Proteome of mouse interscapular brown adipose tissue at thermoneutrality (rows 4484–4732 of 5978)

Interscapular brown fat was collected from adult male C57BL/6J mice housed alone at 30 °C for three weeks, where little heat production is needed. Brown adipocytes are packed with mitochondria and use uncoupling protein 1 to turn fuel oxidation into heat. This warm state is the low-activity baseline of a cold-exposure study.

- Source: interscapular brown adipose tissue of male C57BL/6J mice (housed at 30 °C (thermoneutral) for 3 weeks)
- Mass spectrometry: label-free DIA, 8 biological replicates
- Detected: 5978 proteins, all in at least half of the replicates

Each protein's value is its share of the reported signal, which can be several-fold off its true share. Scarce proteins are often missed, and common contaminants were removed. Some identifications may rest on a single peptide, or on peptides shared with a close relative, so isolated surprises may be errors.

Gene,Name,Abundance (ppm),Seen in
Scg2,Secretogranin-2,4.9,6/8
Myzap,Myocardial zonula adherens protein,4.9,7/8
Borcs6,BLOC-1-related complex subunit 6,4.9,7/8
Sh3bgr,SH3 domain-binding glutamic acid-rich protein,4.9,6/8
Micu1,"Calcium uptake protein 1, mitochondrial",4.9,8/8
Trpc4,Short transient receptor potential channel 4,4.9,8/8
Txnrd3,Thioredoxin reductase 3,4.9,7/8
Ppp4r2,Serine/threonine-protein phosphatase 4 regulatory subunit 2,4.9,8/8
Rcor3,REST corepressor 3,4.9,8/8
Mospd2,Motile sperm domain-containing protein 2,4.9,8/8
Camp,Cathelicidin antimicrobial peptide,4.8,7/8
Lage3,EKC/KEOPS complex subunit Lage3,4.8,7/8
Fabp7,"Fatty acid-binding protein, brain",4.8,7/8
Prkd2,Serine/threonine-protein kinase D2,4.8,7/8
Fbxo22,F-box only protein 22,4.8,8/8
Pex1,Peroxisomal ATPase PEX1,4.8,7/8
Ramac,RNA guanine-N7 methyltransferase activating subunit,4.8,8/8
Tor1a,Torsin-1A,4.8,6/8
Rbm27,RNA-binding protein 27,4.8,8/8
Cog2,Conserved oligomeric Golgi complex subunit 2,4.8,8/8
Pfn2,Profilin-2,4.8,8/8
Iws1,Protein IWS1 homolog,4.8,8/8
Nfkbia,NF-kappa-B inhibitor alpha,4.8,8/8
Scara5,Scavenger receptor class A member 5,4.8,7/8
Ncoa5,Nuclear receptor coactivator 5,4.8,8/8
Sigirr,Single Ig IL-1-related receptor,4.8,8/8
Dtx3l,E3 ubiquitin-protein ligase DTX3L,4.8,8/8
Casp8ap2,CASP8-associated protein 2,4.8,6/8
Sf3a2,Splicing factor 3A subunit 2,4.8,8/8
Fbln7,Fibulin-7,4.8,8/8
Trafd1,TRAF-type zinc finger domain-containing protein 1,4.8,6/8
Rhoq,Rho-related GTP-binding protein RhoQ,4.8,8/8
Mindy3,Ubiquitin carboxyl-terminal hydrolase MINDY-3,4.8,7/8
Gipc1,PDZ domain-containing protein GIPC1,4.8,7/8
P01843,Ig lambda-1 chain C region,4.8,8/8
Herc4,Probable E3 ubiquitin-protein ligase HERC4,4.8,8/8
Irf2bp2,Interferon regulatory factor 2-binding protein 2,4.7,7/8
Tp53rkb,EKC/KEOPS complex subunit Tp53rkb,4.7,6/8
Hmg20a,High mobility group protein 20A,4.7,6/8
Cnot2,CCR4-NOT transcription complex subunit 2,4.7,7/8
Smyd5,Protein-lysine N-trimethyltransferase SMYD5,4.7,8/8
Dcun1d3,DCN1-like protein 3,4.7,8/8
Farp1,"FERM, ARHGEF and pleckstrin domain-containing protein 1",4.7,8/8
Gab1,GRB2-associated-binding protein 1,4.7,8/8
Ppp1r11,E3 ubiquitin-protein ligase PPP1R11,4.7,8/8
Cyp2f2,Cytochrome P450 2F2,4.7,8/8
Rfc4,Replication factor C subunit 4,4.7,8/8
Nova2,RNA-binding protein Nova-2,4.7,6/8
Gnl1,Guanine nucleotide-binding protein-like 1,4.7,8/8
Ate1,Arginyl-tRNA--protein transferase 1,4.7,8/8
Tmbim1,Protein lifeguard 3,4.7,8/8
Uprt,Uracil phosphoribosyltransferase homolog,4.7,8/8
Nt5m,"5'(3')-deoxyribonucleotidase, mitochondrial",4.7,8/8
Slc18a2,Synaptic vesicular amine transporter,4.7,8/8
P01801,Ig heavy chain V-III region J606,4.7,8/8
Ptpn6,Tyrosine-protein phosphatase non-receptor type 6,4.7,7/8
Myo5a,Unconventional myosin-Va,4.7,7/8
Fcsk,L-fucose kinase,4.7,8/8
Agps,"Alkyldihydroxyacetonephosphate synthase, peroxisomal",4.7,8/8
Cnot7,CCR4-NOT transcription complex subunit 7,4.7,8/8
Zc3h14,Zinc finger CCCH domain-containing protein 14,4.7,7/8
Dnajc24,DnaJ homolog subfamily C member 24,4.6,8/8
Tgfbr2,TGF-beta receptor type-2,4.6,8/8
Selenom,Selenoprotein M,4.6,8/8
Uckl1,Uridine-cytidine kinase-like 1,4.6,8/8
Tmub1,Transmembrane and ubiquitin-like domain-containing protein 1,4.6,7/8
Spryd4,SPRY domain-containing protein 4,4.6,7/8
Sumf1,Formylglycine-generating enzyme,4.6,8/8
Arfgap3,ADP-ribosylation factor GTPase-activating protein 3,4.6,8/8
Golt1b,Vesicle transport protein GOT1B,4.6,7/8
Lrrc8a,Volume-regulated anion channel subunit LRRC8A,4.6,6/8
Polr2l,"DNA-directed RNA polymerases I, II, and III subunit RPABC5",4.6,8/8
Pnpla6,Patatin-like phospholipase domain-containing protein 6,4.6,8/8
Eif4ebp1,Eukaryotic translation initiation factor 4E-binding protein 1,4.6,6/8
Rab3ip,Rab-3A-interacting protein,4.6,6/8
Tmod4,Tropomodulin-4,4.6,6/8
Notch2/Notch1/Notch3,Neurogenic locus notch homolog protein 2,4.6,7/8
Ubr7,Putative E3 ubiquitin-protein ligase UBR7,4.6,7/8
Chmp6,Charged multivesicular body protein 6,4.6,8/8
Vps53,Vacuolar protein sorting-associated protein 53 homolog,4.6,5/8
Dctn5,Dynactin subunit 5,4.5,8/8
Ppcdc,Phosphopantothenoylcysteine decarboxylase,4.5,8/8
Mrm3,"rRNA methyltransferase 3, mitochondrial",4.5,8/8
Nmnat1,Nicotinamide/nicotinic acid mononucleotide adenylyltransferase 1,4.5,8/8
Exog,"Nuclease EXOG, mitochondrial",4.5,8/8
Hycc1/Hycc2,Hyccin,4.5,6/8
Pum1,Pumilio homolog 1,4.5,7/8
Man2a2,Alpha-mannosidase 2x,4.5,7/8
Cadm1,Cell adhesion molecule 1,4.5,8/8
Cnnm3,Metal transporter CNNM3,4.5,8/8
Fntb,Protein farnesyltransferase subunit beta,4.5,7/8
Pip4k2c,Phosphatidylinositol 5-phosphate 4-kinase type-2 gamma,4.5,8/8
Arih2,E3 ubiquitin-protein ligase ARIH2,4.5,8/8
Taok3,Serine/threonine-protein kinase TAO3,4.5,8/8
Dera,Deoxyribose-phosphate aldolase,4.5,7/8
Ric8a,Chaperone Ric-8A,4.5,8/8
F9,Coagulation factor IX,4.5,8/8
Abcf2,ATP-binding cassette sub-family F member 2,4.5,8/8
Aaas,Aladin,4.5,8/8
Trip4,Activating signal cointegrator 1,4.5,7/8
Tbl1x,F-box-like/WD repeat-containing protein TBL1X,4.5,7/8
Sel1l,Protein sel-1 homolog 1,4.5,8/8
Rbm4/Rbm4b,RNA-binding protein 4,4.5,8/8
Sde2,Splicing regulator SDE2,4.5,8/8
Mrap,Melanocortin-2 receptor accessory protein,4.5,4/8
Carm1,Histone-arginine methyltransferase CARM1,4.5,7/8
Litaf,Lipopolysaccharide-induced tumor necrosis factor-alpha factor homolog,4.5,6/8
Syngr3,Synaptogyrin-3,4.5,6/8
Lrrc20,Leucine-rich repeat-containing protein 20,4.5,8/8
Gp1ba,Platelet glycoprotein Ib alpha chain,4.5,7/8
Ear1,Eosinophil cationic protein 1,4.5,7/8
Polr2m,DNA-directed RNA polymerase II subunit GRINL1A,4.4,7/8
Mat1a,S-adenosylmethionine synthase isoform type-1,4.4,8/8
Sap30bp,SAP30-binding protein,4.4,8/8
Celf2,CUGBP Elav-like family member 2,4.4,8/8
Tnpo3,Transportin-3,4.4,8/8
Ube2l6,Ubiquitin/ISG15-conjugating enzyme E2 L6,4.4,7/8
Stx1b,Syntaxin-1B,4.4,8/8
Qrich1,Transcriptional regulator QRICH1,4.4,8/8
Mtatp6,ATP synthase F(0) complex subunit a,4.4,7/8
Cln5,Bis(monoacylglycero)phosphate synthase CLN5,4.4,8/8
Zfand1,AN1-type zinc finger protein 1,4.4,8/8
Tmem19,Transmembrane protein 19,4.4,7/8
Plaur,Urokinase plasminogen activator surface receptor,4.4,5/8
Rhbdd1,Rhomboid-related protein 4,4.4,8/8
Cdkn2aip,CDKN2A-interacting protein,4.4,8/8
Cstf2t,Cleavage stimulation factor subunit 2 tau variant,4.4,8/8
Synrg,Synergin gamma,4.4,8/8
P01728,Immunoglobulin lambda variable 2,4.4,7/8
Cidea,Lipid transferase CIDEA,4.4,7/8
Gpaa1,GPI-anchor transamidase component GPAA1,4.4,6/8
Uevld,Ubiquitin-conjugating enzyme E2 variant 3,4.4,8/8
Rnf214,RING finger protein 214,4.4,8/8
Ptrh1,Probable peptidyl-tRNA hydrolase,4.4,6/8
Arfip2,Arfaptin-2,4.4,8/8
Fam98a,Protein FAM98A,4.4,8/8
Vma22,Vacuolar ATPase assembly protein VMA22,4.3,8/8
Slc9a6,Sodium/hydrogen exchanger 6,4.3,7/8
Exoc1,Exocyst complex component 1,4.3,8/8
Nos3,Nitric oxide synthase 3,4.3,8/8
Dhps,Deoxyhypusine synthase,4.3,8/8
Pds5a,Sister chromatid cohesion protein PDS5 homolog A,4.3,8/8
Smpd2,Sphingomyelin phosphodiesterase 2,4.3,8/8
Gpr107,Protein GPR107,4.3,7/8
Svs5,Seminal vesicle secretory protein 5,4.3,5/8
Cd302,CD302 antigen,4.3,8/8
Nop2,28S rRNA (cytosine-C(5))-methyltransferase,4.3,8/8
Trim25,E3 ubiquitin/ISG15 ligase TRIM25,4.3,8/8
Prpf31,U4/U6 small nuclear ribonucleoprotein Prp31,4.3,8/8
Lmbrd1,Lysosomal cobalamin transport escort protein LMBD1,4.3,7/8
Tars3,"Threonine--tRNA ligase 2, cytoplasmic",4.3,8/8
Heg1,Protein HEG homolog 1,4.3,8/8
Gcc1,GRIP and coiled-coil domain-containing protein 1,4.3,8/8
Sms,Spermine synthase,4.3,8/8
Ptpn23,Tyrosine-protein phosphatase non-receptor type 23,4.3,8/8
Cdk16/Cdk17,Cyclin-dependent kinase 16,4.3,8/8
Dcaf11,DDB1- and CUL4-associated factor 11,4.3,8/8
Elp2,Elongator complex protein 2,4.3,7/8
Focad,Focadhesin,4.3,8/8
Bag4,BAG family molecular chaperone regulator 4,4.3,8/8
Xiap,E3 ubiquitin-protein ligase XIAP,4.3,6/8
Vnn1,Pantetheinase,4.3,8/8
Zhx2,Zinc fingers and homeoboxes protein 2,4.3,8/8
Twsg1,Twisted gastrulation protein homolog 1,4.2,4/8
Rbfox2,RNA binding protein fox-1 homolog 2,4.2,6/8
Kif3a,Kinesin-like protein KIF3A,4.2,7/8
Nudt16l1,Tudor-interacting repair regulator protein,4.2,8/8
Gtpbp6,Putative GTP-binding protein 6,4.2,6/8
Hgsnat,Heparan-alpha-glucosaminide N-acetyltransferase,4.2,6/8
Arhgap35,Rho GTPase-activating protein 35,4.2,8/8
Nelfcd,Negative elongation factor D,4.2,8/8
Zfand2b,AN1-type zinc finger protein 2B,4.2,8/8
Tram1,Translocating chain-associated membrane protein 1,4.2,7/8
Efna5,Ephrin-A5,4.2,8/8
Mxra7,Matrix-remodeling-associated protein 7,4.2,8/8
Zc3hc1,Zinc finger C3HC-type protein 1,4.2,8/8
Nhsl2,NHS-like protein 2,4.2,8/8
Chrac1,Chromatin accessibility complex protein 1,4.2,6/8
Trip12,E3 ubiquitin-protein ligase TRIP12,4.2,8/8
Itga3,Integrin alpha-3,4.2,7/8
Fmr1,Fragile X messenger ribonucleoprotein 1,4.2,8/8
Grb14,Growth factor receptor-bound protein 14,4.2,8/8
Myorg,Myogenesis-regulating glycosidase,4.2,8/8
Rabl3,Rab-like protein 3,4.2,8/8
Gtf3c5,General transcription factor 3C polypeptide 5,4.2,6/8
Fcn1,Ficolin-1,4.2,8/8
Ubp1,Upstream-binding protein 1,4.1,6/8
Cep170,Centrosomal protein of 170 kDa,4.1,8/8
Nop10,H/ACA ribonucleoprotein complex subunit 3,4.1,7/8
Radil,Ras-associating and dilute domain-containing protein,4.1,8/8
Cdk2ap1,Cyclin-dependent kinase 2-associated protein 1,4.1,8/8
Mrgbp,MRG/MORF4L-binding protein,4.1,5/8
Hbs1l,HBS1-like protein,4.1,8/8
Golph3l,Golgi phosphoprotein 3-like,4.1,8/8
Edc3,Enhancer of mRNA-decapping protein 3,4.1,7/8
Ears2,"Nondiscriminating glutamyl-tRNA synthetase EARS2, mitochondrial",4.1,8/8
P01636,Ig kappa chain V-V region MOPC 149,4.1,7/8
Rex1bd,Required for excision 1-B domain-containing protein,4.1,6/8
Safb2,Scaffold attachment factor B2,4.1,8/8
Mlkl,Mixed lineage kinase domain-like protein,4.1,6/8
Zc3h18,Zinc finger CCCH domain-containing protein 18,4.1,8/8
Polb,DNA polymerase beta,4.1,8/8
Ythdf1/Ythdf2,YTH domain-containing family protein 1,4.1,8/8
Zmiz1,Zinc finger MIZ domain-containing protein 1,4.1,7/8
Shc1,SHC-transforming protein 1,4.1,8/8
Fam20b,Glycosaminoglycan xylosylkinase,4.1,8/8
Tprkb,EKC/KEOPS complex subunit Tprkb,4.1,8/8
Nelfb,Negative elongation factor B,4.1,8/8
Lmod1,Leiomodin-1,4.1,8/8
Riox2,Ribosomal oxygenase 2,4.1,7/8
Scamp4,Secretory carrier-associated membrane protein 4,4.1,5/8
Dtnbp1,Dysbindin,4.1,8/8
Parp10,Protein mono-ADP-ribosyltransferase PARP10,4.1,8/8
Pdcd2,Programmed cell death protein 2,4.1,6/8
Aktip,AKT-interacting protein,4.1,6/8
Poglut3,Protein O-glucosyltransferase 3,4.1,7/8
Exosc4,Exosome complex component RRP41,4,8/8
Stk38,Serine/threonine-protein kinase 38,4,8/8
Wtap,Pre-mRNA-splicing regulator WTAP,4,8/8
Ddhd1,Phospholipase DDHD1,4,8/8
Trim2,Tripartite motif-containing protein 2,4,7/8
Grn,Progranulin,4,8/8
Prkag2,5'-AMP-activated protein kinase subunit gamma-2,4,8/8
Basp1,Brain acid soluble protein 1,4,8/8
Ttc4,Tetratricopeptide repeat protein 4,4,7/8
Mypn/Palld,Myopalladin,4,7/8
B4galt5,"Beta-1,4-galactosyltransferase 5",4,7/8
Hykk,Hydroxylysine kinase,4,7/8
Cd2bp2,CD2 antigen cytoplasmic tail-binding protein 2,4,8/8
Pik3r4,Phosphoinositide 3-kinase regulatory subunit 4,4,8/8
Strip1,Striatin-interacting protein 1,4,6/8
Adgrv1,Adhesion G-protein coupled receptor V1,4,5/8
Gpalpp1,GPALPP motifs-containing protein 1,4,8/8
Gopc,Golgi-associated PDZ and coiled-coil motif-containing protein,4,8/8
Mlx,Max-like protein X,4,8/8
Rbm47,RNA-binding protein 47,4,8/8
Mtfr1,Mitochondrial fission regulator 1,4,7/8
Cdc16,Cell division cycle protein 16 homolog,4,7/8
Cog7,Conserved oligomeric Golgi complex subunit 7,4,6/8
Tsc22d4,TSC22 domain family protein 4,4,6/8
Ralgapb,Ral GTPase-activating protein subunit beta,4,8/8
Tap1,Antigen peptide transporter 1,4,8/8
Med9,Mediator of RNA polymerase II transcription subunit 9,4,8/8
Dym,Dymeclin,4,7/8
Poglut2,Protein O-glucosyltransferase 2,4,6/8
Map2k5,Dual specificity mitogen-activated protein kinase kinase 5,3.9,6/8
Npr3,Atrial natriuretic peptide receptor 3,3.9,8/8
Ggact,Gamma-glutamylaminecyclotransferase,3.9,8/8
Strbp/Ilf3,Spermatid perinuclear RNA-binding protein,3.9,8/8